== Proteome of a fur ryhB double deletion mutant versus wild-type Escherichia coli K-12 MG1655 under anaerobic growth ==

Wild-type Escherichia coli K-12 MG1655 and a mutant lacking both fur and ryhB were grown anaerobically in glucose MOPS minimal medium with sufficient iron, and whole-cell proteins were compared. Fur represses iron-uptake genes when iron is bound. RyhB is a small RNA, itself repressed by Fur, that silences mRNAs of non-essential iron-containing proteins. Removing both separates Fur's direct derepression from RyhB-mediated iron sparing.

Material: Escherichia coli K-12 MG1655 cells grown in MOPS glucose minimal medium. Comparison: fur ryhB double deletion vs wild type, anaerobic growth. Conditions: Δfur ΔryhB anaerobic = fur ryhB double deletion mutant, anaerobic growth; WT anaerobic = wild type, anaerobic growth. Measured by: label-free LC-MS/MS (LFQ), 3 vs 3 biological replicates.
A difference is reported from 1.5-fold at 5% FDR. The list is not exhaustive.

Of 2523 proteins tested, 70 were higher and 9 lower in “Δfur ΔryhB anaerobic” than in “WT anaerobic”.

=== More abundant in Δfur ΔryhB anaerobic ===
- entC – Isochorismate synthase EntC [P0AEJ2]; 1600×, 3/3 agree, q=0.006
- fecA – Fe(3+) dicitrate transport protein FecA [P13036]; 940×, 3/3 agree, q=0.004
- fepA – Ferrienterobactin receptor [P05825]; 860×, 3/3 agree, q=1e-05
- fepB – Ferric enterobactin-binding periplasmic protein FepB [P0AEL7]; 660×, 3/3 agree, q=3e-05
- nrdE – Ribonucleoside-diphosphate reductase [A0A0H2VCA4]; 520×, 3/3 agree, q=3e-05
- fecB – Fe(3+) dicitrate-binding periplasmic protein FecB [P15028]; 400×, 3/3 agree, q=0.001
- fes – Iron(III) enterobactin esterase [P13039]; 400×, 3/3 agree, q=0.002
- exbD – Biopolymer transport protein ExbD [P0ABV3]; 390×, 3/3 agree, q=2e-05
- entF – Enterobactin synthase component F [A0A0H2V5R2]; 320×, 3/3 agree, q=0.0003
- fepC – Ferric enterobactin transport ATP-binding protein FepC [P23878]; 310×, 3/3 agree, q=0.003
- pqqL – Probable zinc protease pqqL [A0A0H2V7F0]; 210×, 3/3 agree, q=0.002
- entE – Enterobactin synthase component E [A0A0H2V534]; 180×, 3/3 agree, q=2e-05
- entB – Enterobactin synthase component B [A0A0H2V551]; 140×, 3/3 agree, q=0.0002
- feoA – Fe(2+) transport protein A [P0AEL4]; 120×, 3/3 agree, q=6e-06
- fiu – Catecholate siderophore receptor Fiu [P75780]; 110×, 3/3 agree, q=0.0008
- feoB – Fe(2+) transporter FeoB [P33650]; 76×, 3/3 agree, q=4e-06
- yddB – TonB-dependent receptor plug domain-containing protein [A0A0H2V8M0]; 63×, 3/3 agree, q=0.02
- tonB – Protein TonB [P02929]; 63×, 3/3 agree, q=2e-05
- entH – Proofreading thioesterase EntH [P0A8Y9]; 46×, 3/3 agree, q=0.03
- fhuC – Iron(3+)-hydroxamate import ATP-binding protein FhuC [P07821]; 43×, 3/3 agree, q=0.002
- exbB – Biopolymer transport protein ExbB [P0ABU7]; 42×, 3/3 agree, q=4e-06
- fhuA – Ferrichrome outer membrane transporter/phage receptor [P06971]; 41×, 3/3 agree, q=0.002
- yqjH – NADPH-dependent ferric-chelate reductase [Q46871]; 28×, 3/3 agree, q=0.0003
- yncE – Uncharacterized protein YncE [P76116]; 27×, 3/3 agree, q=4e-06
- nrdF – Ribonucleoside-diphosphate reductase 2 subunit beta [P37146]; 24×, 3/3 agree, q=0.004
- entA – 2,3-dihydro-2,3-dihydroxybenzoate dehydrogenase [P15047]; 23×, 3/3 agree, q=0.0004
- fhuE – Hydroxamate siderophore receptor FhuE [P16869]; 22×, 3/3 agree, q=0.02
- yhjO – Cellulose synthase catalytic subunit [UDP-forming] [A0A0H2VBV8]; 22×, 3/3 agree, q=0.02
- efeO – Iron uptake system component EfeO [Q8FJ35]; 19×, 3/3 agree, q=5e-06
- cirA – Colicin I receptor [P17315]; 17×, 3/3 agree, q=3e-05
- mlaC – Intermembrane phospholipid transport system binding protein MlaC [P0ADV7]; 17×, 3/3 agree, q=0.0005
- yojI – ABC transporter ATP-binding/permease protein YojI [P33941]; 14×, 3/3 agree, q=0.02
- ybiX – PKHD-type hydroxylase YbiX [P75779]; 12×, 3/3 agree, q=0.0002
- srkA – Stress response kinase A [P0C0K4]; 9.7×, 3/3 agree, q=0.003
- sufE – Cysteine desulfuration protein SufE [Q8FH55]; 9.3×, 3/3 agree, q=0.02
- gpmA – 2,3-bisphosphoglycerate-dependent phosphoglycerate mutase [P62708]; 7.1×, 3/3 agree, q=2e-05
- fldA – Flavodoxin 1 [P61950]; 6.4×, 3/3 agree, q=0.007
- bfr – Bacterioferritin [P0ABD4]; 4.6×, 3/3 agree, q=0.02
- yqjI – Transcriptional regulator YqjI [P64588]; 3.9×, 3/3 agree, q=0.003
- sodA – Superoxide dismutase [Mn] [P00448]; 3.8×, 3/3 agree, q=0.004
- rimP – Ribosome maturation factor RimP [P0A8A9]; 3.5×, 3/3 agree, q=0.04
- msrA – Peptide methionine sulfoxide reductase MsrA [Q8FAG4]; 3.3×, 3/3 agree, q=0.03
- sufC – Probable ATP-dependent transporter SufC [P77499]; 3.2×, 3/3 agree, q=0.0003
- fliA – RNA polymerase sigma factor FliA [P0AEM7]; 3.2×, 3/3 agree, q=0.04
- sufB – Iron-sulfur cluster assembly protein SufB [P77522]; 3.1×, 3/3 agree, q=0.003
- sufD – Iron-sulfur cluster assembly protein SufD [P77689]; 3×, 3/3 agree, q=0.002
- rcnR – Transcriptional repressor RcnR [P64531]; 3×, 3/3 agree, q=0.02
- nikE – Nickel import ATP-binding protein NikE [Q8FCM9]; 3×, 3/3 agree, q=0.04
- spy – Periplasmic chaperone Spy [A0A0H2V7R8]; 3×, 3/3 agree, q=0.007
- zntA – P-type Zn(2+) transporter [A0A0H2VBZ2]; 2.9×, 3/3 agree, q=0.0007
- pstS – Phosphate-binding protein PstS [A0A0H2VE55]; 2.9×, 3/3 agree, q=0.001
- yggS – Pyridoxal phosphate homeostasis protein [P67081]; 2.7×, 3/3 agree, q=0.01
- ycdX – Probable phosphatase YcdX [P75914]; 2.7×, 3/3 agree, q=0.007
- garD – Galactarate dehydratase (L-threo-forming) [P39829]; 2.6×, 3/3 agree, q=0.03
- mdtA – Multidrug resistance protein MdtA [Q8CVX8]; 2.6×, 3/3 agree, q=0.02
- sufS – Cysteine desulfurase [P77444]; 2.3×, 3/3 agree, q=0.004
- arnB – UDP-4-amino-4-deoxy-L-arabinose--oxoglutarate aminotransferase [P77690]; 2.3×, 3/3 agree, q=0.02
- nagA – N-acetylglucosamine-6-phosphate deacetylase [P0AF18]; 2.3×, 3/3 agree, q=0.009
- arnA – Bifunctional polymyxin resistance protein ArnA [Q8FFM1]; 2.3×, 3/3 agree, q=0.03
- ycaR – UPF0434 protein YcaR [P0AAZ8]; 2.3×, 3/3 agree, q=0.02
- map – Methionine aminopeptidase [P0AE19]; 2.2×, 3/3 agree, q=0.001
- ais – Lipopolysaccharide core heptose(II)-phosphate phosphatase [Q8FFM4]; 2.1×, 3/3 agree, q=0.04
- fklB – FKBP-type 22 kDa peptidyl-prolyl cis-trans isomerase [P0A9L3]; 2.1×, 3/3 agree, q=0.009
- katG – Catalase-peroxidase [Q8FBA9]; 2.1×, 3/3 agree, q=0.0009
- rpe – Ribulose-phosphate 3-epimerase [P0AG08]; 2×, 3/3 agree, q=0.003
- ptsH – Phosphocarrier protein HPr [P0AA05]; 1.9×, 3/3 agree, q=0.04
- arnC – Undecaprenyl-phosphate 4-deoxy-4-formamido-L-arabinose transferase [Q8FFM2]; 1.9×, 3/3 agree, q=0.05
- ydfK – Qin prophage DNA-binding transcriptional regulator [A0A0H2VC47]; 1.8×, 3/3 agree, q=0.04
- sspB – Stringent starvation protein B [P0AFZ3]; 1.7×, 3/3 agree, q=0.04
- malM – Maltose operon periplasmic protein [A0A0H2VDD0]; 1.6×, 3/3 agree, q=0.008

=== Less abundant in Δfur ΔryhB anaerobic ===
- dps – DNA protection during starvation protein [P0ABT2]; 16×, 3/3 agree, q=1e-05
- galP – Galactose-proton symporter [P0AEP2]; 4.5×, 3/3 agree, q=0.02
- dgcM – Diguanylate cyclase DgcM [P77302]; 4.4×, 3/3 agree, q=0.05
- ftnA – Bacterial non-heme ferritin [P0A999]; 3.5×, 3/3 agree, q=0.007
- hyaA – Hydrogenase-1 small chain [P69740]; 3×, 3/3 agree, q=0.01
- ompC – Outer membrane porin C [P06996]; 2.7×, 3/3 agree, q=0.002
- lpxC – UDP-3-O-acyl-N-acetylglucosamine deacetylase [P0A726]; 1.8×, 3/3 agree, q=0.03
- mdtE – Multidrug resistance protein MdtE [P37636]; 1.7×, 3/3 agree, q=0.03

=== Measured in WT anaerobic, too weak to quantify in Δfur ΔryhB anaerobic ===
- fur – Ferric uptake regulation protein [P0A9B0]; 3/3 replicates

Rising proteins are dominated by siderophore synthesis and uptake (EntC, EntF, FepA–C, FecA, FecB, Fiu, FhuA), TonB–ExbBD, Feo and the manganese ribonucleotide reductase NrdEF. Few iron-containing enzymes decrease, which fits the loss of RyhB-mediated repression. The iron storage proteins Dps and ferritin FtnA are lower, and Fur was detected only in the wild type.